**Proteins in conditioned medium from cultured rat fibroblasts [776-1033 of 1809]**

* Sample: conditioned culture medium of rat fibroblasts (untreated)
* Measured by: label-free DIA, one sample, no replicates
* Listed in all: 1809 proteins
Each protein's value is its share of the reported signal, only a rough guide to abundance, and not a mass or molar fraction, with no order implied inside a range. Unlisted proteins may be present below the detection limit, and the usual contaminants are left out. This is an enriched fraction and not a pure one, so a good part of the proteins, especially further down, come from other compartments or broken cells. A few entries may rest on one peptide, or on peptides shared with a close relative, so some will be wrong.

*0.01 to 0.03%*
gene name	name	usual location
AABR07021465.2		
Abi1	Abl interactor 1	cytoplasm and nucleus
Acbd3	Golgi resident protein GCP60	Golgi and mitochondrion
Acin1	Apoptotic chromatin condensation inducer in the nucleus	
Aco1	Cytoplasmic aconitate hydratase	cytoplasm and cytosol
Ada	Adenosine deaminase	cell membrane and cell junction
Adam10	Disintegrin and metalloproteinase domain-containing protein 10	cell membrane and Golgi
Adamts2	ADAM metallopeptidase with thrombospondin type 1 motif, 2	
Add3	Gamma-adducin	cytoplasm and cytoskeleton
Adss		
Ahcy	Adenosylhomocysteinase	cytoplasm and melanosome
Aip	AH receptor-interacting protein	cytoplasm
Ak2	Adenylate kinase 2, mitochondrial	mitochondrion
Akap12	A-kinase anchor protein 12	cytoplasm and cytoskeleton
Akap2	A-kinase anchor protein 2	apical cell membrane
Akr1c15	Aldo-keto reductase family 1 member C15	cytoplasm
Aldh2	Aldehyde dehydrogenase, mitochondrial	mitochondrion
Alyref	Aly/REF export factor	
Anxa1	Annexin A1	nucleus and cytoplasm
Anxa6	Annexin A6	cytoplasm and melanosome
Ap1b1	AP-1 complex subunit beta-1	Golgi and cytoplasmic vesicle
Ap2a1	AP-2 complex subunit alpha	
Apex1	DNA repair nuclease/redox regulator APEX1	nucleus and nucleolus
Arhgap17	Rho GTPase-activating protein 17	membrane and cytoplasm
Arhgdib	Rho GDP dissociation inhibitor beta	
Arl3	ADP-ribosylation factor-like protein 3	Golgi and cytoplasm
Arpc1b	Actin-related protein 2/3 complex subunit 1B	cytoplasm and cytoskeleton
Arpc3	Actin-related protein 2/3 complex subunit 3	
Aspn		
Atox1	Copper transport protein ATOX1	
Atp5f1c	ATP synthase F(1) complex subunit gamma, mitochondrial	mitochondrion
Atp5pd	ATP synthase peripheral stalk subunit d, mitochondrial	mitochondrion
Atp5po	ATP synthase peripheral stalk subunit OSCP, mitochondrial	mitochondrion
Atp6v1c1	V-type proton ATPase subunit C 1	cytoplasmic vesicle and secretory vesicle
Atp6v1e1	V-type proton ATPase subunit E 1	apical cell membrane and cytoplasmic vesicle
Bin1	Myc box-dependent-interacting protein 1	nucleus and cytoplasm
Blmh	Bleomycin hydrolase	cytoplasm and cytoplasmic granule
Bmp1	Metalloendopeptidase	
C1h11orf58	Small acidic protein	
C1qb	Complement C1q subcomponent subunit B	secreted and cell surface
Caprin1	Caprin-1	cytoplasm and cytoplasmic ribonucleoprotein granule
Carhsp1	Calcium-regulated heat stable protein 1	cytoplasm and p-body
Cct2	T-complex protein 1 subunit beta	cytoplasm
Cct4	T-complex protein 1 subunit delta	cytoplasm and melanosome
Cfd	Complement factor D	secreted
Cfl2	Cofilin 2	
Chordc1	Cysteine and histidine-rich domain-containing protein 1	
Clic4	Chloride intracellular channel protein 4	cytoplasm and cytoskeleton
Cltb	Clathrin light chain B	cytoplasmic vesicle membrane and membrane
Cnpy2	Canopy FGF signaling regulator 2	
Col9a3	Collagen type IX alpha 3 chain	
Copb2	Coatomer subunit beta'	cytoplasm and cytosol
Cops8	COP9 signalosome complex subunit 8	cytoplasm and nucleus
Cox5b	Cytochrome c oxidase subunit 5B, mitochondrial	mitochondrion
Creg1	Cellular repressor of E1A-stimulated genes 1	
Crkl	Crk-like protein	
Crtap	Cartilage associated protein	
Cs	Citrate synthase, mitochondrial	mitochondrion
Csrp2	Cysteine and glycine-rich protein 2	nucleus
Cstf2	Cleavage stimulation factor subunit 2	
Ctsh	Pro-cathepsin H	lysosome
Cyb5a	Cytochrome b5	endoplasmic reticulum and microsome membrane
Dab2	Disabled homolog 2	cytoplasm and cytoplasmic vesicle
Denr	Density-regulated protein	
Dhx9	ATP-dependent RNA helicase A	
Dpp3	Dipeptidyl peptidase 3	cytoplasm
Dtd1	D-aminoacyl-tRNA deacylase	
Dynll1	Dynein light chain 1, cytoplasmic	cytoplasm and cytoskeleton
Eif3g	Eukaryotic translation initiation factor 3 subunit G	cytoplasm and nucleus
Eif4a2	Eukaryotic initiation factor 4A-II	
Elob	Elongin-B	nucleus
Eloc	Elongin-C	nucleus
Epdr1	Mammalian ependymin-related protein 1	lysosome and secreted
Ero1a	ERO1-like protein alpha	endoplasmic reticulum and Golgi
Esd	S-formylglutathione hydrolase	cytoplasm and cytoplasmic vesicle
Etfb	Electron transfer flavoprotein subunit beta	mitochondrion
F9	Coagulation factor IX	secreted
Fh	Fumarate hydratase, mitochondrial	mitochondrion and cytoplasm
Fhl2	Four and a half LIM domains protein 2	cytoplasm and nucleus
Fxyd2	Sodium/potassium-transporting ATPase subunit gamma	membrane
Galk2	N-acetylgalactosamine kinase	
Galm	Galactose mutarotase	cytoplasm
Galns	N-acetylgalactosamine-6-sulfatase	lysosome
Ganab	Glucosidase II alpha subunit	
Gas6	Growth arrest-specific protein 6	secreted
Gdf15	Growth/differentiation factor 15	secreted
Gfus	GDP-L-fucose synthase	
Glrx5	Glutaredoxin-related protein 5, mitochondrial	
Gm2a	Ganglioside GM2 activator	
Gmfb	Glia maturation factor beta	
Gnai2	Guanine nucleotide-binding protein G(i) subunit alpha-2	cytoplasm and cell membrane
Gnb2	Guanine nucleotide-binding protein G(I)/G(S)/G(T) subunit beta-2	cytoplasm and perinuclear region
Gnptg		
Gorasp2	Golgi reassembly-stacking protein 2	Golgi and endoplasmic reticulum
Gss	Glutathione synthetase	
H2az1	Histone H2A.Z	nucleus and chromosome
Hagh	Hydroxyacylglutathione hydrolase, mitochondrial	mitochondrion and cytoplasm
Hcfc1	Host cell factor 1	cytoplasm and nucleus
Hmgcs1	Hydroxymethylglutaryl-CoA synthase, cytoplasmic	cytoplasm
Hnrnpa0	Heterogeneous nuclear ribonucleoprotein A0	
Hnrnpf	Heterogeneous nuclear ribonucleoprotein F	nucleus and nucleoplasm
Hnrnpm	Heterogeneous nuclear ribonucleoprotein M	nucleus
Hnrnpu	Heterogeneous nuclear ribonucleoprotein U	nucleus and chromosome
Hsph1	Heat shock protein 105 kDa	cytoplasm
Igfbp6	Insulin-like growth factor-binding protein 6	secreted
Immt	MICOS complex subunit Mic60	mitochondrion
Irgq	Immunity-related GTPase Q	
Itga1	Integrin alpha-1	membrane
Itm2b	Integral membrane protein 2B	Golgi and cell membrane
Itpa	Inosine triphosphate pyrophosphatase	cytoplasm
Lamb2	Laminin subunit beta-2	secreted and extracellular space
Lamtor1	Ragulator complex protein LAMTOR1	lysosome and late endosome membrane
Lamtor3	Ragulator complex protein LAMTOR3	late endosome membrane
Lamtor5	Ragulator complex protein LAMTOR5	
Lgmn	Legumain	lysosome
Lman1	Protein ERGIC-53	endoplasmic reticulum and Golgi
Lman2	Lectin, mannose-binding 2	
Lmnb1	Lamin-B1	nucleus
Lmo7	LIM domain 7	
Lox	Protein-lysine 6-oxidase	secreted and extracellular space
Lpl	Lipoprotein lipase	cell membrane and secreted
Lrrc47	Leucine rich repeat containing 47	
Lsm12	LSM12 homolog	
Lsm3	U6 snRNA-associated Sm-like protein LSm3	
Lypla1	Acyl-protein thioesterase 1	cytoplasm and cell membrane
Magoh	Protein mago nashi homolog	nucleus and cytoplasm
Mars1	Methionine--tRNA ligase, cytoplasmic	
Mcfd2	Multiple coagulation factor deficiency protein 2 homolog	endoplasmic reticulum and Golgi
Mesd	LRP chaperone MESD	endoplasmic reticulum
Naga	Alpha-N-acetylgalactosaminidase	lysosome
Nans	N-acetylneuraminate-9-phosphate synthase	
Nap1l1	Nucleosome assembly protein 1-like 1	nucleus and melanosome
Naxe	NAD(P)H-hydrate epimerase	mitochondrion and secreted
Ndufv2	NADH dehydrogenase [ubiquinone] flavoprotein 2, mitochondrial	mitochondrion
Nedd4	E3 ubiquitin-protein ligase NEDD4	cytoplasm and nucleus
Nek7	Serine/threonine-protein kinase Nek7	nucleus and cytoplasm
Nenf	Neudesin	secreted and extracellular space
Neo1	Neogenin	cell membrane
Neu1	Sialidase-1	lysosome and cell membrane
Nherf2	Na(+)/H(+) exchange regulatory cofactor NHE-RF2	endomembrane system and nucleus
Nit2	Omega-amidase NIT2	cytoplasm
Npepps	Aminopeptidase	
Npl	N-acetylneuraminate lyase	cytoplasm
Olfml1	Olfactomedin-like protein 1	secreted
Olfml3	Olfactomedin-like protein 3	secreted
P16391	RT1 class I histocompatibility antigen, AA alpha chain	membrane
P4ha2	procollagen-proline 4-dioxygenase	
Pak2	Serine/threonine-protein kinase PAK 2	cytoplasm and nucleus
Pcnp	PEST proteolytic signal-containing nuclear protein	nucleus
Pdgfd	Platelet-derived growth factor D	secreted
Pdgfrl	Platelet-derived growth factor receptor-like protein	secreted
Pfas	Phosphoribosylformylglycinamidine synthase	
Pla2g15	Lysosomal phospholipase A and acyltransferase	lysosome and secreted
Plbd1	Phospholipase B-like 1	lysosome
Pmm2	Phosphomannomutase	
Ppil1	Peptidyl-prolyl cis-trans isomerase	
Ppm1a	Protein phosphatase 1A	nucleus and cytoplasm
Ppme1	Protein phosphatase methylesterase 1	
Ppp1r7	Protein phosphatase 1 regulatory subunit 7	nucleus
Prep	Prolyl endopeptidase	cytoplasm
Prmt1	Protein arginine N-methyltransferase 1	nucleus and nucleoplasm
Prnp	Major prion protein	cell membrane and Golgi
Prpf19	Pre-mRNA-processing factor 19	nucleus and nucleoplasm
Prps1	Ribose-phosphate pyrophosphokinase 1	
Psma3	Proteasome subunit alpha type-3	cytoplasm and nucleus
Psma4	Proteasome subunit alpha type-4	cytoplasm and nucleus
Psma6	Proteasome subunit alpha type-6	cytoplasm and nucleus
Psmb3	Proteasome subunit beta type-3	cytoplasm and nucleus
Psmb4	Proteasome subunit beta type-4	cytoplasm and nucleus
Ptbp2	Polypyrimidine tract-binding protein 2	nucleus
Pycr2	Pyrroline-5-carboxylate reductase 2	cytoplasm and mitochondrion
Pygb	Glycogen phosphorylase, brain form	
Rab2a	Ras-related protein Rab-2A	endoplasmic reticulum and melanosome
Rabif	Guanine nucleotide exchange factor MSS4	
Rbms1	RNA-binding motif, single-stranded-interacting protein 1	nucleus
Rcc2	Protein RCC2	
Rnpep	Aminopeptidase B	secreted
Rpl31	Large ribosomal subunit protein eL31	cytoplasm
Rpl35a	Large ribosomal subunit protein eL33	cytoplasm
Rpl36l3	60S ribosomal protein L36	
Rps10	Small ribosomal subunit protein eS10	cytoplasm and nucleus
Rps12	Small ribosomal subunit protein eS12	nucleus and nucleolus
Rps4x	Small ribosomal subunit protein eS4	cytoplasm and nucleus
Rps5	Small ribosomal subunit protein uS7	cytoplasm and nucleus
S100a10	Protein S100-A10	
Sars1	Serine--tRNA ligase, cytoplasmic	cytoplasm and nucleus
Sdf2l1	Stromal cell-derived factor 2-like 1	
Sema3d	Semaphorin 3D	
Serpinb9		
Sf3b1	Splicing factor 3B subunit 1	
Sh3bgrl2	SH3 domain-binding glutamic acid-rich-like protein	
Smap1	Small ArfGAP 1	
Snrpa1	Small nuclear ribonucleoprotein polypeptide A'	
Snrpd1	Small nuclear ribonucleoprotein Sm D1	
Snrpd3	Small nuclear ribonucleoprotein Sm D3	
Snx1	Sorting nexin-1	endosome membrane and Golgi
Snx3	Sorting nexin-3	early endosome and cytoplasmic vesicle
Spon2	Spondin-2	secreted and extracellular space
Srsf10		
Ssr1	Translocon-associated protein subunit alpha	endoplasmic reticulum
Ssr4	Translocon-associated protein subunit delta	endoplasmic reticulum
Sumo1	Small ubiquitin-related modifier 1	nucleus and cytoplasm
Sumo2	Small ubiquitin-related modifier 2	nucleus and pml body
Tars1	Threonine--tRNA ligase 1, cytoplasmic	cytoplasm
Tfg	Trafficking from ER to golgi regulator	
Tmod3	Tropomodulin 3	
Tnks1bp1	Tankyrase 1 binding protein 1	
Tra2b	Transformer-2 protein homolog beta	nucleus
Tubb6	Tubulin beta chain	
Twf2	Twinfilin actin-binding protein 2	
Txnrd1	Thioredoxin reductase 1, cytoplasmic	cytoplasm
Uba2	SUMO-activating enzyme subunit 2	
Uba5	Ubiquitin-like modifier-activating enzyme 5	cytoplasm and nucleus
Ubap2	Ubiquitin-associated protein 2	
Ubap2l	Ubiquitin associated protein 2-like	
Ube2k	Ubiquitin-conjugating enzyme E2 K	
Ube2m	Charged multivesicular body protein 2A	
Ubqln2	Ubiquilin 2	
Ugp2	UTP--glucose-1-phosphate uridylyltransferase	
Vdac1	Non-selective voltage-gated ion channel VDAC1	mitochondrion and cell membrane
Vnn1	Pantetheinase	
Vps35	Vacuolar protein sorting-associated protein 35	
Vwa5a	von Willebrand factor A domain-containing protein 5A	
Wasf2	Wiskott-Aldrich syndrome protein family member	
Xylt2	Xylosyltransferase 2	Golgi and secreted
Yars1	Tyrosine--tRNA ligase, cytoplasmic	cytoplasm and nucleus
Ythdf3	YTH domain-containing family protein	

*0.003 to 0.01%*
gene	description	usual location
Actl6a	Actin-like protein 6A	
Banf1	Barrier-to-autointegration factor	nucleus and chromosome
Efhd2	EF-hand domain-containing protein D2	membrane raft
Eif1a	Eukaryotic translation initiation factor 1A	cytoplasm
Eps15	Epidermal growth factor receptor pathway substrate 15	
Farsa	Phenylalanine--tRNA ligase alpha subunit	cytoplasm
Fth1	Ferritin heavy chain	cytoplasm and lysosome
Gcsh	Glycine cleavage system H protein, mitochondrial	mitochondrion
Hspa1a	Heat shock 70 kDa protein 1A	cytoplasm and nucleus
Ilf3	Interleukin enhancer-binding factor 3	nucleus and nucleolus
Itgbl1	Integrin beta-like protein 1	secreted
Mat2a	S-adenosylmethionine synthase isoform type-2	
Npepl1	Aminopeptidase-like 1	
Nup62	Nuclear pore glycoprotein p62	nucleus and nuclear pore complex
P56571	ES1 protein homolog, mitochondrial	mitochondrion
Pawr	PRKC apoptosis WT1 regulator protein	cytoplasm and nucleus
Pdha1	Pyruvate dehydrogenase E1 component subunit alpha, somatic form, mitochondrial	mitochondrion
Pea15	Astrocytic phosphoprotein PEA-15	cytoplasm
Prelp	Prolargin	secreted and extracellular space
Psme1	Proteasome activator complex subunit 1	
Rab14	Ras-related protein Rab-14	recycling endosome and early endosome membrane
Rpl15	Large ribosomal subunit protein eL15	cytoplasm
Rpl36	Large ribosomal subunit protein eL36	cytoplasm and cytosol
Rpl38	Large ribosomal subunit protein eL38	cytoplasm
Rpl7	Large ribosomal subunit protein uL30	cytoplasm
Rrbp1	Ribosome-binding protein 1	
Skp1	S-phase kinase-associated protein 1	
Sri	ADAM metallopeptidase domain 22	
Tgfb1i1	Transforming growth factor beta-1-induced transcript 1 protein	cell junction and focal adhesion
Tpr	Nucleoprotein TPR	nucleus and nuclear pore complex
Xylb	Xylulose kinase	